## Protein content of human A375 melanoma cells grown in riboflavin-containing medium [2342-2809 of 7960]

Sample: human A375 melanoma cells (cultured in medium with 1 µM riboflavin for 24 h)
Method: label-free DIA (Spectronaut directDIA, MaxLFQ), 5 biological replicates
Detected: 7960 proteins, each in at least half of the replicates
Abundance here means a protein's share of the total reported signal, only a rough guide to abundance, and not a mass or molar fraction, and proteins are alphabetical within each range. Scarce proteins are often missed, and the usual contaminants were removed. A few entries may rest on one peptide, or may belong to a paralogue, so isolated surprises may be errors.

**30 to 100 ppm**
AARS2 – Alanine--tRNA ligase, mitochondrial
ABCB10 – ATP-binding cassette sub-family B member 10, mitochondrial
ABCD3 – ATP-binding cassette sub-family D member 3
ABI1 – Abl interactor 1
ACAA1 – 3-ketoacyl-CoA thiolase, peroxisomal
ACADSB – Short/branched chain specific acyl-CoA dehydrogenase, mitochondrial
ADD3 – Gamma-adducin
ADK – Adenosine kinase
ADNP – Activity-dependent neuroprotector homeobox protein
AFG2B – ATPase family gene 2 protein homolog B
AHCYL1 – S-adenosylhomocysteine hydrolase-like protein 1
AKAP17A – A-kinase anchor protein 17A
ALKBH5 – RNA demethylase ALKBH5
AMOTL1 – Angiomotin-like protein 1
ANLN – Anillin
ANP32A – Acidic leucine-rich nuclear phosphoprotein 32 family member A
AP1S1 – AP-1 complex subunit sigma-1A
AP1S2 – AP-1 complex subunit sigma-2
APPL1 – DCC-interacting protein 13-alpha
ARAP1 – Arf-GAP with Rho-GAP domain, ANK repeat and PH domain-containing protein 1
ARFGEF1 – Brefeldin A-inhibited guanine nucleotide-exchange protein 1
ARIH1 – E3 ubiquitin-protein ligase ARIH1
ARMC1 – Armadillo repeat-containing protein 1
ASB6 – Ankyrin repeat and SOCS box protein 6
ASCC2 – Activating signal cointegrator 1 complex subunit 2
ASCC3 – Activating signal cointegrator 1 complex subunit 3
ASH2L – Set1/Ash2 histone methyltransferase complex subunit ASH2
ASPSCR1 – Tether containing UBX domain for GLUT4
ATG16L1 – Autophagy-related protein 16-1
ATG3 – Ubiquitin-like-conjugating enzyme ATG3
ATP2B4 – Plasma membrane calcium-transporting ATPase 4
ATP6V0A1 – V-type proton ATPase 116 kDa subunit a 1
ATP6V1D – V-type proton ATPase subunit D
ATXN7L3B – Ataxin-7-like protein 3B
AURKB – Aurora kinase B
BABAM2 – BRISC and BRCA1-A complex member 2
BAIAP2 – BAR/IMD domain-containing adapter protein 2
BCAR1 – Breast cancer anti-estrogen resistance protein 1
BCL7C – B-cell CLL/lymphoma 7 protein family member C
BCO1 – Beta,beta-carotene 15,15'-dioxygenase
BNIP1 – Vesicle transport protein SEC20
BRCC3 – Lys-63-specific deubiquitinase BRCC36
BRD4 – Bromodomain-containing protein 4
BUD23 – 18S rRNA (guanine-N(7))-methyltransferase
C1D – Nuclear nucleic acid-binding protein C1D
CAB39 – Calcium-binding protein 39
CAMK4 – Calcium/calmodulin-dependent protein kinase type IV
CAPN7 – Calpain-7
CC2D1B – Coiled-coil and C2 domain-containing protein 1B
CCDC12 – Coiled-coil domain-containing protein 12
CCDC50 – Coiled-coil domain-containing protein 50
CD2AP – CD2-associated protein
CD63 – CD63 antigen
CD70 – CD70 antigen
CDC20 – Cell division cycle protein 20 homolog
CDC27 – Cell division cycle protein 27 homolog
CDC34 – Ubiquitin-conjugating enzyme E2 R1
CDKAL1 – Threonylcarbamoyladenosine tRNA methylthiotransferase
CDKN2AIP – CDKN2A-interacting protein
CEP41 – Centrosomal protein of 41 kDa
CHMP2A – Charged multivesicular body protein 2a
CHMP3 – Charged multivesicular body protein 3
CHMP4A – Charged multivesicular body protein 4a
CHRAC1 – Chromatin accessibility complex protein 1
CHTF18 – Chromosome transmission fidelity protein 18 homolog
CHTOP – Chromatin target of PRMT1 protein
CHUK – Inhibitor of nuclear factor kappa-B kinase subunit alpha
CIAO1 – Probable cytosolic iron-sulfur protein assembly protein CIAO1
CIAO2B – Cytosolic iron-sulfur assembly component 2B
CKB – Creatine kinase B-type
CLP1 – Polyribonucleotide 5'-hydroxyl-kinase Clp1
CLPTM1L – Lipid scramblase CLPTM1L
CMAS – N-acylneuraminate cytidylyltransferase
CNIH4 – Protein cornichon homolog 4
CNOT2 – CCR4-NOT transcription complex subunit 2
CNOT3 – CCR4-NOT transcription complex subunit 3
COG3 – Conserved oligomeric Golgi complex subunit 3
COG7 – Conserved oligomeric Golgi complex subunit 7
COMT – Catechol O-methyltransferase
COX15 – Heme A synthase COX15
CPT1A – Carnitine O-palmitoyltransferase 1, liver isoform
CRKL – Crk-like protein
CRYBG1 – Beta/gamma crystallin domain-containing protein 1
CSNK1A1 – Casein kinase I isoform alpha
CSRP2 – Cysteine and glycine-rich protein 2
CSTF2 – Cleavage stimulation factor subunit 2
CTPS2 – CTP synthase 2
CUL4B – Cullin-4B
CWC22 – Pre-mRNA-splicing factor CWC22 homolog
CWC27 – Spliceosome-associated protein CWC27 homolog
CYB5R4 – Cytochrome b5 reductase 4
CYP51A1 – Lanosterol 14-alpha demethylase
DBN1 – Drebrin
DBNL – Drebrin-like protein
DBR1 – Lariat debranching enzyme
DCAF7 – DDB1- and CUL4-associated factor 7
DCXR – L-xylulose reductase
DDX52 – Probable ATP-dependent RNA helicase DDX52
DHX29 – ATP-dependent RNA helicase DHX29
DHX33 – ATP-dependent RNA helicase DHX33
DIP2B – Disco-interacting protein 2 homolog B
DKC1 – H/ACA ribonucleoprotein complex subunit DKC1
DLG1 – Disks large homolog 1
DMAP1 – DNA methyltransferase 1-associated protein 1
DNAJC17 – DnaJ homolog subfamily C member 17
DNAJC19 – Mitochondrial import inner membrane translocase subunit TIM14
DNMBP – Dynamin-binding protein
DOCK7 – Dedicator of cytokinesis protein 7
DPH1 – 2-(3-amino-3-carboxypropyl)histidine synthase subunit 1
DYNLL1 – Dynein light chain 1, cytoplasmic
EARS2 – Nondiscriminating glutamyl-tRNA synthetase EARS2, mitochondrial
ECHDC1 – Ethylmalonyl-CoA decarboxylase
ECI1 – Enoyl-CoA delta isomerase 1, mitochondrial
EFHD1 – EF-hand domain-containing protein D1
EHBP1L1 – EH domain-binding protein 1-like protein 1
EHD2 – EH domain-containing protein 2
EHD3 – EH domain-containing protein 3
EI24 – Etoposide-induced protein 2.4 homolog
EIF2AK2 – Interferon-induced, double-stranded RNA-activated protein kinase
EIF3C – Eukaryotic translation initiation factor 3 subunit C
EIPR1 – EARP and GARP complex-interacting protein 1
ELMO1 – Engulfment and cell motility protein 1
ELOF1 – Transcription elongation factor 1 homolog
ELP2 – Elongator complex protein 2
EMC6 – ER membrane protein complex subunit 6
ENSEMBL:ENSBTAP00000024146 – taurus) similar to alpha-2-macroglobulin isoform 1
EPS15 – Epidermal growth factor receptor substrate 15
EPS8 – Epidermal growth factor receptor kinase substrate 8
EXOC2 – Exocyst complex component 2
EXOC3 – Exocyst complex component 3
EYA3 – Protein phosphatase EYA3
FAM32A – Protein FAM32A
FAM91A1 – Protein FAM91A1
FAM98A – Protein FAM98A
FANCI – Fanconi anemia group I protein
FASTKD2 – FAST kinase domain-containing protein 2, mitochondrial
FBXO22 – F-box only protein 22
FBXO7 – F-box only protein 7
FERMT1 – Fermitin family homolog 1
FERMT2 – Fermitin family homolog 2
FHL2 – Four and a half LIM domains protein 2
FLOT1 – Flotillin-1
FMR1 – Fragile X messenger ribonucleoprotein 1
FRYL – Protein furry homolog-like
FTO – Alpha-ketoglutarate-dependent dioxygenase FTO
GABPA – GA-binding protein alpha chain
GADD45GIP1 – Large ribosomal subunit protein mL64
GAK – Cyclin-G-associated kinase
GARIN5B – Golgi-associated RAB2 interactor protein 5B
GCLC – Glutamate--cysteine ligase catalytic subunit
GGH – Gamma-glutamyl hydrolase
GMFB – Glia maturation factor beta
GMPPA – Mannose-1-phosphate guanylyltransferase regulatory subunit alpha
GOLGA3 – Golgin subfamily A member 3
GOLPH3L – Golgi phosphoprotein 3-like
GOLT1B – Vesicle transport protein GOT1B
GPATCH11 – G patch domain-containing protein 11
GPHN – Gephyrin
GPN1 – GPN-loop GTPase 1
GPSM1 – G-protein-signaling modulator 1
GPT2 – Alanine aminotransferase 2
GTF2B – Transcription initiation factor IIB
H1-1 – Histone H1.1
HACL1 – 2-hydroxyacyl-CoA lyase 1
HAUS6 – HAUS augmin-like complex subunit 6
HAX1 – HCLS1-associated protein X-1
HDDC2 – 5'-deoxynucleotidase HDDC2
HECTD1 – E3 ubiquitin-protein ligase HECTD1
HIBADH – 3-hydroxyisobutyrate dehydrogenase, mitochondrial
HIBCH – 3-hydroxyisobutyryl-CoA hydrolase, mitochondrial
HMGCS1 – Hydroxymethylglutaryl-CoA synthase, cytoplasmic
HSD17B11 – Estradiol 17-beta-dehydrogenase 11
HSPB8 – Heat shock protein beta-8
IBA57 – Iron-sulfur cluster assembly factor IBA57, mitochondrial
IDI1 – Isopentenyl-diphosphate Delta-isomerase 1
IFI35 – Interferon-induced 35 kDa protein
IFIT5 – Interferon-induced protein with tetratricopeptide repeats 5
ILK – Scaffold protein ILK
INF2 – Inverted formin-2
INTS3 – Integrator complex subunit 3
IRF2BP1 – Interferon regulatory factor 2-binding protein 1
IST1 – IST1 homolog
ISY1 – Pre-mRNA-splicing factor ISY1 homolog
ITGA2 – Integrin alpha-2
ITPR3 – Inositol 1,4,5-trisphosphate-gated calcium channel ITPR3
ITPRID2 – Protein ITPRID2
JAGN1 – Protein jagunal homolog 1
JTB – Protein JTB
JUNB – Transcription factor JunB
KANK2 – KN motif and ankyrin repeat domain-containing protein 2
KDM3B – Lysine-specific demethylase 3B
KDM4A – Lysine-specific demethylase 4A
KIAA1143 – Uncharacterized protein KIAA1143
KIAA2013 – Uncharacterized protein KIAA2013
KIFBP – KIF-binding protein
KNSTRN – Small kinetochore-associated protein
KTI12 – Protein KTI12 homolog
LAMTOR4 – Ragulator complex protein LAMTOR4
LCLAT1 – Lysocardiolipin acyltransferase 1
LCMT1 – Leucine carboxyl methyltransferase 1
LEMD2 – LEM domain-containing protein 2
LEMD3 – Inner nuclear membrane protein Man1
LGALS3 – Galectin-3
LIN7C – Protein lin-7 homolog C
LNPEP – Leucyl-cystinyl aminopeptidase
LOXL3 – Lysyl oxidase homolog 3
LPCAT1 – Lysophosphatidylcholine acyltransferase 1
LRRFIP1 – Leucine-rich repeat flightless-interacting protein 1
LRRFIP2 – Leucine-rich repeat flightless-interacting protein 2
LRWD1 – Leucine-rich repeat and WD repeat-containing protein 1
LSM2 – U6 snRNA-associated Sm-like protein LSm2
LYRM7 – Complex III assembly factor LYRM7
LZIC – Protein LZIC
M6PR – Cation-dependent mannose-6-phosphate receptor
MAGEA10 – Melanoma-associated antigen 10
MAGEC2 – Melanoma-associated antigen C2
MALT1 – Mucosa-associated lymphoid tissue lymphoma translocation protein 1
MAP1B – Microtubule-associated protein 1B
MAP2K2 – Dual specificity mitogen-activated protein kinase kinase 2
MBD3 – Methyl-CpG-binding domain protein 3
MBNL1 – Muscleblind-like protein 1
MCRIP1 – Mapk-regulated corepressor-interacting protein 1
MED1 – Mediator of RNA polymerase II transcription subunit 1
MED17 – Mediator of RNA polymerase II transcription subunit 17
MED24 – Mediator of RNA polymerase II transcription subunit 24
MEMO1 – Protein MEMO1
METTL16 – RNA N(6)-adenosine-methyltransferase METTL16
METTL3 – N(6)-adenosine-methyltransferase catalytic subunit METTL3
MICALL1 – MICAL-like protein 1
MOCS3 – Adenylyltransferase and sulfurtransferase MOCS3
MON2 – Protein MON2 homolog
MPST – 3-mercaptopyruvate sulfurtransferase
MRM3 – rRNA methyltransferase 3, mitochondrial
MRPL13 – Large ribosomal subunit protein uL13m
MRPL15 – Large ribosomal subunit protein uL15m
MRPL18 – Large ribosomal subunit protein uL18m
MRPL2 – Large ribosomal subunit protein uL2m
MRPL21 – Large ribosomal subunit protein bL21m
MRPL40 – Large ribosomal subunit protein mL40
MRPL44 – Large ribosomal subunit protein mL44
MRPL47 – Large ribosomal subunit protein uL29m
MRPL9 – Large ribosomal subunit protein bL9m
MRPS11 – Small ribosomal subunit protein uS11m
MRPS2 – Small ribosomal subunit protein uS2m
MRPS24 – Small ribosomal subunit protein uS3m
MRRF – Ribosome-recycling factor, mitochondrial
MSTO1 – Protein misato homolog 1
MTMR2 – Phosphatidylinositol-3,5-bisphosphate 3-phosphatase MTMR2
MTR – Methionine synthase
MTX1 – Metaxin-1
MTX2 – Metaxin-2
MYO1B – Unconventional myosin-Ib
MYO9B – Unconventional myosin-IXb
NBN – Nibrin
NCBP3 – Nuclear cap-binding protein subunit 3
NCDN – Neurochondrin
NCK1 – SH2/SH3 adapter protein NCK1
NDUFA11 – NADH dehydrogenase [ubiquinone] 1 alpha subcomplex subunit 11
NDUFA2 – NADH dehydrogenase [ubiquinone] 1 alpha subcomplex subunit 2
NDUFB2 – NADH dehydrogenase [ubiquinone] 1 beta subcomplex subunit 2, mitochondrial
NDUFB8 – NADH dehydrogenase [ubiquinone] 1 beta subcomplex subunit 8, mitochondrial
NDUFB9 – NADH dehydrogenase [ubiquinone] 1 beta subcomplex subunit 9
NDUFC2 – NADH dehydrogenase [ubiquinone] 1 subunit C2
NDUFS8 – NADH dehydrogenase [ubiquinone] iron-sulfur protein 8, mitochondrial
NFKB1 – Nuclear factor NF-kappa-B p105 subunit
NHLRC2 – NHL repeat-containing protein 2
NIBAN1 – Protein Niban 1
NIFK – MKI67 FHA domain-interacting nucleolar phosphoprotein
NME7 – Nucleoside diphosphate kinase homolog 7
NOL11 – Nucleolar protein 11
NOL7 – U3 small nucleolar RNA-associated protein NOL7
NOL8 – Nucleolar protein 8
NOMO1 – BOS complex subunit NOMO1
NPAS2 – Neuronal PAS domain-containing protein 2
NRAS – GTPase NRas
NSUN4 – 5-cytosine rRNA methyltransferase NSUN4
NT5DC2 – 5'-nucleotidase domain-containing protein 2
NUB1 – NEDD8 ultimate buster 1
NUDCD3 – NudC domain-containing protein 3
NUDT16 – U8 snoRNA-decapping enzyme
NUDT4 – Diphosphoinositol polyphosphate phosphohydrolase 2
OSBPL3 – Oxysterol-binding protein-related protein 3
OSBPL8 – Oxysterol-binding protein-related protein 8
OSTF1 – Osteoclast-stimulating factor 1
OTUD7B – OTU domain-containing protein 7B
PAAF1 – Proteasomal ATPase-associated factor 1
PAK4 – Serine/threonine-protein kinase PAK 4
PANK3 – Pantothenate kinase 3
PARP4 – Protein mono-ADP-ribosyltransferase PARP4
PATL1 – Protein PAT1 homolog 1
PBDC1 – Protein PBDC1
PCID2 – PCI domain-containing protein 2
PCK2 – Phosphoenolpyruvate carboxykinase [GTP], mitochondrial
PDCD5 – Programmed cell death protein 5
PDE6D – Retinal rod rhodopsin-sensitive cGMP 3',5'-cyclic phosphodiesterase subunit delta
PDXDC1 – Pyridoxal-dependent decarboxylase domain-containing protein 1
PDXP – Chronophin
PGK2 – Phosphoglycerate kinase 2
PGM3 – Phosphoacetylglucosamine mutase
PGRMC2 – Membrane-associated progesterone receptor component 2
PHF5A – PHD finger-like domain-containing protein 5A
PHLDA2 – Pleckstrin homology-like domain family A member 2
PICALM – Phosphatidylinositol-binding clathrin assembly protein
PIGK – GPI-anchor transamidase
PIH1D1 – PIH1 domain-containing protein 1
PITHD1 – PITH domain-containing protein 1
PKN1 – Serine/threonine-protein kinase N1
PLIN3 – Perilipin-3
PLOD2 – Procollagen-lysine,2-oxoglutarate 5-dioxygenase 2
PLPBP – Pyridoxal phosphate homeostasis protein
PLS1 – Plastin-1
PNPO – Pyridoxine-5'-phosphate oxidase
POFUT1 – GDP-fucose protein O-fucosyltransferase 1
POGLUT2 – Protein O-glucosyltransferase 2
POLR1E – DNA-directed RNA polymerase I subunit RPA49
POLR3B – DNA-directed RNA polymerase III subunit RPC2
PPAN – Suppressor of SWI4 1 homolog
PPCS – Phosphopantothenate--cysteine ligase
PPP6C – Serine/threonine-protein phosphatase 6 catalytic subunit
PPT2 – Lysosomal thioesterase PPT2
PRPS1 – Ribose-phosphate pyrophosphokinase 1
PRPSAP1 – Phosphoribosyl pyrophosphate synthase-associated protein 1
PRPSAP2 – Phosphoribosyl pyrophosphate synthase-associated protein 2
PRRC2B – Protein PRRC2B
PRXL2A – Peroxiredoxin-like 2A
PSME4 – Proteasome activator complex subunit 4
PTGES2 – Prostaglandin E synthase 2
PUM1 – Pumilio homolog 1
PYCR1 – Pyrroline-5-carboxylate reductase 1, mitochondrial
QRICH1 – Transcriptional regulator QRICH1
RAB12 – Ras-related protein Rab-12
RAB3GAP1 – Rab3 GTPase-activating protein catalytic subunit
RAB5B – Ras-related protein Rab-5B
RACGAP1 – Rac GTPase-activating protein 1
RAP1A – Ras-related protein Rap-1A
RAP1GDS1 – Rap1 GTPase-GDP dissociation stimulator 1
RASA1 – Ras GTPase-activating protein 1
RBM19 – Probable RNA-binding protein 19
RBM27 – RNA-binding protein 27
RBM42 – RNA-binding protein 42
RBM5 – RNA-binding protein 5
RBM6 – RNA-binding protein 6
RBMS1 – RNA-binding motif, single-stranded-interacting protein 1
RBMS2 – RNA-binding motif, single-stranded-interacting protein 2
RCN1 – Reticulocalbin-1
RHOA – Transforming protein RhoA
RHOT1 – Mitochondrial Rho GTPase 1
RIN1 – Ras and Rab interactor 1
RIOK1 – Serine/threonine-protein kinase RIO1
RIOX2 – Ribosomal oxygenase 2
RNASEH2B – Ribonuclease H2 subunit B
RPL36A – Large ribosomal subunit protein eL42
RPS6KA1 – Ribosomal protein S6 kinase alpha-1
RRBP1 – Ribosome-binding protein 1
RRP1 – Ribosomal RNA processing protein 1 homolog A
RRP7A – Ribosomal RNA-processing protein 7 homolog A
RUSF1 – RUS family member 1
SAFB – Scaffold attachment factor B1
SARM1 – NAD(+) hydrolase SARM1
SARS2 – Serine--tRNA ligase, mitochondrial
SCYL1 – N-terminal kinase-like protein
SCYL2 – SCY1-like protein 2
SDE2 – Splicing regulator SDE2
SENP3 – Sentrin-specific protease 3
SEPTIN10 – Septin-10
SERPINB8 – Serpin B8
SFSWAP – Splicing factor, suppressor of white-apricot homolog
SFXN4 – Sideroflexin-4
SHC1 – SHC-transforming protein 1
SKIC2 – Superkiller complex protein 2
SKIC3 – Superkiller complex protein 3
SLC25A32 – Solute carrier family 25 member 32
SLC27A4 – Long-chain fatty acid transport protein 4
SLC30A1 – Proton-coupled zinc antiporter SLC30A1
SMAP1 – Stromal membrane-associated protein 1
SMARCC2 – SWI/SNF complex subunit SMARCC2
SMARCD2 – SWI/SNF-related matrix-associated actin-dependent regulator of chromatin subfamily D member 2
SMC6 – Structural maintenance of chromosomes protein 6
SMN1 – Survival motor neuron protein
SMTN – Smoothelin
SMYD5 – Protein-lysine N-trimethyltransferase SMYD5
SNAPIN – SNARE-associated protein Snapin
SNX17 – Sorting nexin-17
SPATS2L – SPATS2-like protein
SPOUT1 – 28S rRNA (uridine-N(3))-methyltransferase
SPRYD4 – SPRY domain-containing protein 4
SRA1 – Steroid receptor RNA activator 1
SRC – Proto-oncogene tyrosine-protein kinase Src
SRFBP1 – Serum response factor-binding protein 1
SRGAP2 – SLIT-ROBO Rho GTPase-activating protein 2
SRP19 – Signal recognition particle 19 kDa protein
SRRM1 – Serine/arginine repetitive matrix protein 1
SRXN1 – Sulfiredoxin-1
SSU72 – RNA polymerase II subunit A C-terminal domain phosphatase SSU72
ST3GAL4 – CMP-N-acetylneuraminate-beta-galactosamide-alpha-2,3-sialyltransferase 4
STAMBP – STAM-binding protein
STRIP1 – Striatin-interacting protein 1
STRN – Striatin
SUCLG1 – Succinate--CoA ligase [ADP/GDP-forming] subunit alpha, mitochondrial
SUGP2 – SURP and G-patch domain-containing protein 2
SYF2 – Pre-mRNA-splicing factor SYF2
SYMPK – Symplekin
SYNJ1 – Synaptojanin-1
SZRD1 – SUZ RNA-binding domain-containing
TASOR – Protein TASOR
TBC1D10B – TBC1 domain family member 10B
TBL2 – Transducin beta-like protein 2
TERF2 – Telomeric repeat-binding factor 2
TFAP2C – Transcription factor AP-2 gamma
TFB1M – Dimethyladenosine transferase 1, mitochondrial
THAP11 – THAP domain-containing protein 11
THEM6 – Protein THEM6
THOC1 – THO complex subunit 1
THUMPD3 – tRNA (guanine(6)-N(2))-methyltransferase THUMP3
TIA1 – Cytotoxic granule associated RNA binding protein TIA1
TIMM17B – Mitochondrial import inner membrane translocase subunit Tim17-B
TIMM23 – Mitochondrial import inner membrane translocase subunit Tim23
TMED4 – Transmembrane emp24 domain-containing protein 4
TMED5 – Transmembrane emp24 domain-containing protein 5
TMEM230 – Transmembrane protein 230
TMOD3 – Tropomodulin-3
TNC – Tenascin
TOP2A – DNA topoisomerase 2-alpha
TOX4 – TOX high mobility group box family member 4
TRMT13 – tRNA:m(4)X modification enzyme TRM13 homolog
TRMT2A – tRNA (uracil-5-)-methyltransferase homolog A
TRMT61A – tRNA (adenine(58)-N(1))-methyltransferase catalytic subunit TRMT61A
TRUB1 – Pseudouridylate synthase TRUB1
TSG101 – Tumor susceptibility gene 101 protein
TTC4 – Tetratricopeptide repeat protein 4
TXNDC12 – Thioredoxin domain-containing protein 12
UBA5 – Ubiquitin-like modifier-activating enzyme 5
UBE2D2 – Ubiquitin-conjugating enzyme E2 D2
UBE2E1 – Ubiquitin-conjugating enzyme E2 E1
UBE2L6 – Ubiquitin/ISG15-conjugating enzyme E2 L6
UBE2Q1 – Ubiquitin-conjugating enzyme E2 Q1
UBE3C – Ubiquitin-protein ligase E3C
UFM1 – Ubiquitin-fold modifier 1
UNG – Uracil-DNA glycosylase
UQCRB – Cytochrome b-c1 complex subunit 7
USP19 – Ubiquitin carboxyl-terminal hydrolase 19
USP24 – Ubiquitin carboxyl-terminal hydrolase 24
VAPB – Vesicle-associated membrane protein-associated protein B/C
VCPIP1 – Deubiquitinating protein VCPIP1
VPS11 – Vacuolar protein sorting-associated protein 11 homolog
VPS13C – Intermembrane lipid transfer protein VPS13C
VPS16 – Vacuolar protein sorting-associated protein 16 homolog
VPS18 – Vacuolar protein sorting-associated protein 18 homolog
VPS25 – Vacuolar protein-sorting-associated protein 25
VPS26B – Vacuolar protein sorting-associated protein 26B
WASF2 – Actin-binding protein WASF2
WASH3P/WASH2P – Putative WAS protein family homolog 3
WASHC5 – WASH complex subunit 5
WDR43 – WD repeat-containing protein 43
WDR46 – WD repeat-containing protein 46
WDR48 – WD repeat-containing protein 48
WDR6 – tRNA (34-2'-O)-methyltransferase regulator WDR6
WDR82 – WD repeat-containing protein 82
WNK1 – Serine/threonine-protein kinase WNK1
XRCC4 – DNA repair protein XRCC4
XXYLT1 – Xyloside xylosyltransferase 1
YIPF4 – Protein YIPF4
YIPF6 – Protein YIPF6
YTHDC1 – YTH domain-containing protein 1
ZC3H14 – Zinc finger CCCH domain-containing protein 14
ZCCHC4 – rRNA N(6)-adenosine-methyltransferase ZCCHC4
ZMYND8 – MYND-type zinc finger-containing chromatin reader ZMYND8
ZNHIT2 – Zinc finger HIT domain-containing protein 2